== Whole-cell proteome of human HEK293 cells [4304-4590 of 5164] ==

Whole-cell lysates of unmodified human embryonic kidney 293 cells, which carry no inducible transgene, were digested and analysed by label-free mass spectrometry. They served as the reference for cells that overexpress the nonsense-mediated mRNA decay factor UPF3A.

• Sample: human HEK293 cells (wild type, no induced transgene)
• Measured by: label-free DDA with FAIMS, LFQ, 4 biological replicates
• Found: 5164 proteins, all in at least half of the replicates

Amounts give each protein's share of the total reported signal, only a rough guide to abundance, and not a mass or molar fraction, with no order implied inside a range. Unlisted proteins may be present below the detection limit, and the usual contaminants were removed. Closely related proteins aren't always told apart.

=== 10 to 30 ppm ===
• AAK1 – AP2-associated protein kinase 1
• ABHD17B – Alpha/beta hydrolase domain-containing protein 17B
• ABL2 – Tyrosine-protein kinase ABL2
• ACBD6 – Acyl-CoA-binding domain-containing protein 6
• ACTR5 – Actin-related protein 5
• ACTR6 – Actin-related protein 6
• ACTR8 – Actin-related protein 8
• ADAMTS1 – A disintegrin and metalloproteinase with thrombospondin motifs 1
• ADGRL2 – Adhesion G protein-coupled receptor L2
• AFF4 – AF4/FMR2 family member 4
• AGTPBP1 – Cytosolic carboxypeptidase 1
• ALG3 – Dol-P-Man:Man(5)GlcNAc(2)-PP-Dol alpha-1,3-mannosyltransferase
• ALKBH2 – DNA oxidative demethylase ALKBH2
• ALS2 – Alsin
• ANKRD13A – Ankyrin repeat domain-containing protein 13A
• ANKRD27 – Ankyrin repeat domain-containing protein 27
• ANKRD46 – Ankyrin repeat domain-containing protein 46
• ANKRD54 – Ankyrin repeat domain-containing protein 54
• APBB1 – Amyloid beta precursor protein binding family B member 1
• APLP2 – Amyloid beta precursor like protein 2
• APTX – Aprataxin
• ARAP1 – Arf-GAP with Rho-GAP domain, ANK repeat and PH domain-containing protein 1
• ARHGAP5 – Rho GTPase-activating protein 5
• ARHGEF10 – Rho guanine nucleotide exchange factor 10
• ARID1B – AT-rich interactive domain-containing protein 1B
• ARID3A – AT-rich interactive domain-containing protein 3A
• ASF1A – Histone chaperone ASF1A
• ATG2B – Autophagy-related protein 2 homolog B
• ATG4C – Cysteine protease ATG4C
• ATL1 – Atlastin-1
• ATP5MK – ATP synthase F(0) complex subunit k, mitochondrial
• ATP6V0A2 – V-type proton ATPase 116 kDa subunit a 2
• ATR – Serine/threonine-protein kinase ATR
• BCAS3 – BCAS3 microtubule associated cell migration factor
• BECN1 – Beclin-1
• BLOC1S6 – Biogenesis of lysosome-related organelles complex 1 subunit 6
• BORCS6 – BLOC-1-related complex subunit 6
• BRD1 – Bromodomain-containing protein 1
• BRPF1 – Peregrin
• BUB1 – Mitotic checkpoint serine/threonine-protein kinase BUB1
• C5orf24 – UPF0461 protein C5orf24
• CACNA2D1 – Voltage-dependent calcium channel subunit alpha-2/delta-1
• CACTIN – Splicing factor Cactin
• CAMK2G – Calcium/calmodulin-dependent protein kinase type II subunit gamma
• CASC3 – Protein CASC3
• CBR4 – 3-oxoacyl-[acyl-carrier-protein] reductase
• CBX2 – Chromobox protein homolog 2
• CCDC117 – Coiled-coil domain-containing protein 117
• CCDC91 – Coiled-coil domain-containing protein 91
• CCNC – Cyclin-C
• CCNL2 – Cyclin-L2
• CCP110 – Centriolar coiled-coil protein of 110 kDa
• CDC20 – Cell division cycle protein 20 homolog
• CDC25C – M-phase inducer phosphatase 3
• CDCA2 – Cell division cycle-associated protein 2
• CDK13 – Cyclin-dependent kinase 13
• CDK5RAP1 – Mitochondrial tRNA methylthiotransferase CDK5RAP1
• CENPC – Centromere protein C
• CEP97 – Centrosomal protein of 97 kDa
• CEPT1 – Choline/ethanolaminephosphotransferase 1
• CES3 – Carboxylesterase 3
• CGGBP1 – CGG triplet repeat-binding protein 1
• CHDH – Choline dehydrogenase, mitochondrial
• CHPT1 – Cholinephosphotransferase 1
• CHTF18 – Chromosome transmission fidelity protein 18 homolog
• CIZ1 – Cip1-interacting zinc finger protein
• CLK4 – Dual specificity protein kinase CLK4
• CLP1 – Polyribonucleotide 5'-hydroxyl-kinase Clp1
• COCH – Cochlin
• CYBA – Cytochrome b-245 light chain
• DHRS3 – Short-chain dehydrogenase/reductase 3
• DHX32 – Putative pre-mRNA-splicing factor ATP-dependent RNA helicase DHX32
• DMXL1 – DmX-like protein 1
• DONSON – Protein downstream neighbor of Son
• DPH6 – Diphthine--ammonia ligase
• DPY19L1 – Protein C-mannosyl-transferase DPY19L1
• DROSHA – Ribonuclease 3
• DSN1 – Kinetochore-associated protein DSN1 homolog
• DYRK1A – Dual specificity tyrosine-phosphorylation-regulated kinase 1A
• E2F4 – Transcription factor E2F4
• EDRF1 – Erythroid differentiation-related factor 1
• EHHADH – Peroxisomal bifunctional enzyme
• ELP4 – Elongator complex protein 4
• ENPP4 – Bis(5'-adenosyl)-triphosphatase ENPP4
• EPM2AIP1 – EPM2A-interacting protein 1
• ERAL1 – GTPase Era, mitochondrial
• ERBB2 – Receptor tyrosine-protein kinase erbB-2
• ERCC2 – General transcription and DNA repair factor IIH helicase subunit XPD
• EXO1 – Exonuclease 1
• FAHD2A/FAHD2B – Oxaloacetate tautomerase FAHD2A, mitochondrial
• FAM120B – Constitutive coactivator of peroxisome proliferator-activated receptor gamma
• FBXL19 – F-box/LRR-repeat protein 19
• FRYL – Protein furry homolog-like
• FYCO1 – FYVE and coiled-coil domain-containing protein 1
• GALK2 – N-acetylgalactosamine kinase
• GCC2 – GRIP and coiled-coil domain-containing protein 2
• GDPGP1 – GDP-D-glucose phosphorylase 1
• GGA3 – ADP-ribosylation factor-binding protein GGA3
• GGCX – Vitamin K-dependent gamma-carboxylase
• GLT8D1 – Glycosyltransferase 8 domain-containing protein 1
• GOLT1B – Vesicle transport protein GOT1B
• GRK6 – G protein-coupled receptor kinase 6
• GTF2H1 – General transcription factor IIH subunit 1
• GTPBP10 – GTP-binding protein 10
• HDAC6 – Protein deacetylase HDAC6
• HEATR5B – HEAT repeat-containing protein 5B
• HEATR6 – HEAT repeat-containing protein 6
• HEBP1 – Heme-binding protein 1
• HECTD3 – E3 ubiquitin-protein ligase HECTD3
• HIF1AN – Hypoxia-inducible factor 1-alpha inhibitor
• HINT2 – Adenosine 5'-monophosphoramidase HINT2
• HMCES – Abasic site processing protein HMCES
• HOMER1 – Homer protein homolog 1
• HOOK3 – Protein Hook homolog 3
• HS1BP3 – HCLS1-binding protein 3
• HSPA2 – Heat shock-related 70 kDa protein 2
• IFT74 – Intraflagellar transport protein 74 homolog
• IGF1R – Insulin-like growth factor 1 receptor
• INPP5B – Type II inositol 1,4,5-trisphosphate 5-phosphatase
• INPPL1 – Phosphatidylinositol 3,4,5-trisphosphate 5-phosphatase 2
• INSR – Insulin receptor
• INTS4 – Integrator complex subunit 4
• INTS5 – Integrator complex subunit 5
• INTS6 – Integrator complex subunit 6
• IQGAP3 – Ras GTPase-activating-like protein IQGAP3
• ITGA5 – Integrin alpha-5
• ITGAV – Integrin alpha-V
• ITPR1 – Inositol 1,4,5-trisphosphate-gated calcium channel ITPR1
• JMY – Junction-mediating and -regulatory protein
• KAT6A/KAT6B – Histone acetyltransferase KAT6A
• KCNAB2 – Voltage-gated potassium channel subunit beta-2
• KDM5A – Lysine-specific demethylase 5A
• KIF7 – Kinesin-like protein KIF7
• KMT2A – Histone-lysine N-methyltransferase 2A
• KMT2B – Histone-lysine N-methyltransferase 2B
• KMT2C – Histone-lysine N-methyltransferase 2C
• LIG4 – DNA ligase 4
• LIN7A – Protein lin-7 homolog A
• LRCH3 – DISP complex protein LRCH3
• LRP1 – Prolow-density lipoprotein receptor-related protein 1
• LRRC57 – Leucine-rich repeat-containing protein 57
• LRRC8A – Volume-regulated anion channel subunit LRRC8A
• LRRFIP2 – Leucine-rich repeat flightless-interacting protein 2
• LYRM4 – LYR motif-containing protein 4
• MAN1A2 – Mannosyl-oligosaccharide 1,2-alpha-mannosidase IB
• MAPK12 – Mitogen-activated protein kinase 12
• MAPK13 – Mitogen-activated protein kinase 13
• MAPKAP1 – Target of rapamycin complex 2 subunit MAPKAP1
• MAPRE3 – Microtubule-associated protein RP/EB family member 3
• MAU2 – MAU2 chromatid cohesion factor homolog
• MAX – Protein max
• MRPL17 – Large ribosomal subunit protein bL17m
• MRPL53 – Large ribosomal subunit protein mL53
• MTG1 – Mitochondrial ribosome-associated GTPase 1
• MTMR6 – Phosphatidylinositol-3,5-bisphosphate 3-phosphatase MTMR6
• MYO19 – Unconventional myosin-XIX
• MYO9B – Unconventional myosin-IXb
• N4BP1 – NEDD4-binding protein 1
• NAA40 – N-alpha-acetyltransferase 40
• NCEH1 – Neutral cholesterol ester hydrolase 1
• NCOA7 – Nuclear receptor coactivator 7
• NDUFB9 – NADH dehydrogenase [ubiquinone] 1 beta subcomplex subunit 9
• NFKB1 – Nuclear factor NF-kappa-B p105 subunit
• NLRX1 – NLR family member X1
• NMNAT1 – Nicotinamide/nicotinic acid mononucleotide adenylyltransferase 1
• NSUN6 – tRNA (cytosine(72)-C(5))-methyltransferase NSUN6
• NUDT9 – ADP-ribose pyrophosphatase, mitochondrial
• NUP35 – Nucleoporin NUP35
• OSBPL2 – Oxysterol-binding protein-related protein 2
• OSBPL6 – Oxysterol-binding protein-related protein 6
• PAGR1 – PAXIP1-associated glutamate-rich protein 1
• PAN2 – PAN2-PAN3 deadenylation complex catalytic subunit PAN2
• PCF11 – Pre-mRNA cleavage complex 2 protein Pcf11
• PCIF1 – mRNA (2'-O-methyladenosine-N(6)-)-methyltransferase
• PDCD2 – Programmed cell death protein 2
• PDK1 – [Pyruvate dehydrogenase (acetyl-transferring)] kinase isozyme 1, mitochondrial
• PDSS1 – All trans-polyprenyl-diphosphate synthase PDSS1
• PEX3 – Peroxisomal biogenesis factor 3
• PFDN6 – Prefoldin subunit 6
• PFKFB3 – 6-phosphofructo-2-kinase/fructose-2,6-bisphosphatase 3
• PHACTR4 – Phosphatase and actin regulator 4
• PHC2 – Polyhomeotic-like protein 2
• PHF2 – Lysine-specific demethylase PHF2
• PKP4 – Plakophilin-4
• PLEKHF1 – Pleckstrin homology domain-containing family F member 1
• PNISR – Arginine/serine-rich protein PNISR
• POLR1F – DNA-directed RNA polymerase I subunit RPA43
• POU2F1 – POU domain, class 2, transcription factor 1
• PPIP5K2 – Inositol hexakisphosphate and diphosphoinositol-pentakisphosphate kinase 2
• PPM1E – Protein phosphatase 1E
• PPM1H – Protein phosphatase 1H
• PPP3CB – Serine/threonine-protein phosphatase 2B catalytic subunit beta isoform
• PRKAR1B – cAMP-dependent protein kinase type I-beta regulatory subunit
• PRRC2B – Protein PRRC2B
• PTPN12 – Tyrosine-protein phosphatase non-receptor type 12
• PXMP2 – Peroxisomal membrane protein 2
• QRSL1 – Glutamyl-tRNA(Gln) amidotransferase subunit A, mitochondrial
• RAB22A – Ras-related protein Rab-22A
• RAB39A – Ras-related protein Rab-39A
• RAB3IP – Rab-3A-interacting protein
• RABGAP1L – Rab GTPase-activating protein 1-like
• RABGEF1 – Rab5 GDP/GTP exchange factor
• RAD51C – DNA repair protein RAD51 homolog 3
• RAF1 – RAF proto-oncogene serine/threonine-protein kinase
• RARS2 – Probable arginine--tRNA ligase, mitochondrial
• RASA1 – Ras GTPase-activating protein 1
• REEP4 – Receptor expression-enhancing protein 4
• RICTOR – Rapamycin-insensitive companion of mTOR
• RNF138 – E3 ubiquitin-protein ligase RNF138
• RPP38 – Ribonuclease P protein subunit p38
• RPS6KA5 – Ribosomal protein S6 kinase alpha-5
• RPUSD3 – Mitochondrial mRNA pseudouridine synthase RPUSD3
• SATB1 – DNA-binding protein SATB1
• SBNO1 – Protein strawberry notch homolog 1
• SCAPER – S phase cyclin A-associated protein in the endoplasmic reticulum
• SCRN2 – Secernin-2
• SDR39U1 – Epimerase family protein SDR39U1
• SEC61A2 – Protein transport protein Sec61 subunit alpha isoform 2
• SECISBP2 – Selenocysteine insertion sequence-binding protein 2
• SETD1A – Histone-lysine N-methyltransferase SETD1A
• SH3PXD2B – SH3 and PX domain-containing protein 2B
• SHCBP1 – SHC SH2 domain-binding protein 1
• SIN3B – Paired amphipathic helix protein Sin3b
• SLC12A7 – Solute carrier family 12 member 7
• SLC35E1 – Solute carrier family 35 member E1
• SLC38A9 – Neutral amino acid transporter 9
• SLC39A10 – Zinc transporter ZIP10
• SLC44A1 – Choline transporter-like protein 1
• SLMAP – Sarcolemmal membrane-associated protein
• SMARCA2 – SWI/SNF-related matrix-associated actin-dependent regulator of chromatin subfamily A member 2
• SMG8 – Nonsense-mediated mRNA decay factor SMG8
• SNRNP27 – U4/U6.U5 small nuclear ribonucleoprotein 27 kDa protein
• SPECC1L – Cytospin-A
• SPG21 – Maspardin
• STEAP2 – Metalloreductase STEAP2
• SUDS3 – Sin3 histone deacetylase corepressor complex component SDS3
• SV2A – Synaptic vesicle glycoprotein 2A
• SYK – Tyrosine-protein kinase SYK
• SYVN1 – E3 ubiquitin-protein ligase synoviolin
• TAB2 – TGF-beta-activated kinase 1 and MAP3K7-binding protein 2
• TAF2 – Transcription initiation factor TFIID subunit 2
• TAF6 – Transcription initiation factor TFIID subunit 6
• TAMM41 – Phosphatidate cytidylyltransferase, mitochondrial
• TAP1 – Antigen peptide transporter 1
• TASOR2 – Protein TASOR 2
• TCP11L1 – T-complex protein 11-like protein 1
• TDRP – Testis development-related protein
• TFB1M – Dimethyladenosine transferase 1, mitochondrial
• TFB2M – Dimethyladenosine transferase 2, mitochondrial
• THADA – tRNA (32-2'-O)-methyltransferase regulator THADA
• TIMM23/TIMM23B – Mitochondrial import inner membrane translocase subunit Tim23
• TMX2 – Thioredoxin-related transmembrane protein 2
• TOM1L2 – TOM1-like protein 2
• TOR1B – Torsin-1B
• TOR3A – Torsin-3A
• TRIO – Triple functional domain protein
• TRIOBP – TRIO and F-actin-binding protein
• TRMT11 – tRNA (guanine(10)-N(2))-methyltransferase TRMT11
• TTC21B – Tetratricopeptide repeat protein 21B
• TTC39C – Tetratricopeptide repeat protein 39C
• TTC5 – Tetratricopeptide repeat protein 5
• TTL – Tubulin--tyrosine ligase
• TUBE1 – Tubulin epsilon chain
• TWNK – Twinkle mtDNA helicase
• UBAC2 – Ubiquitin-associated domain-containing protein 2
• UBR2 – E3 ubiquitin-protein ligase UBR2
• UIMC1 – BRCA1-A complex subunit RAP80
• VCPIP1 – Deubiquitinating protein VCPIP1
• VPS41 – Vacuolar protein sorting-associated protein 41 homolog
• VTI1B – Vesicle transport through interaction with t-SNAREs homolog 1B
• WBP2 – WW domain-binding protein 2
• WBP4 – WW domain-binding protein 4
• WIPI2 – WD repeat domain phosphoinositide-interacting protein 2
• XRCC3 – DNA repair protein XRCC3
• XXYLT1 – Xyloside xylosyltransferase 1
• YPEL5 – Protein yippee-like 5
• ZC3H7A – Zinc finger CCCH domain-containing protein 7A
• ZFAND1 – AN1-type zinc finger protein 1
• ZFC3H1 – Zinc finger C3H1 domain-containing protein
• ZFHX4 – Zinc finger homeobox protein 4
• ZMIZ2 – Zinc finger MIZ domain-containing protein 2
• ZNF146 – Zinc finger protein OZF
• ZNF579 – Zinc finger protein 579
• ZNF629 – Zinc finger protein 629
• ZNF644 – Zinc finger protein 644
• ZWINT – Outer kinetochore KNL1 complex subunit ZWINT
• ZZEF1 – Zinc finger ZZ-type and EF-hand domain-containing protein 1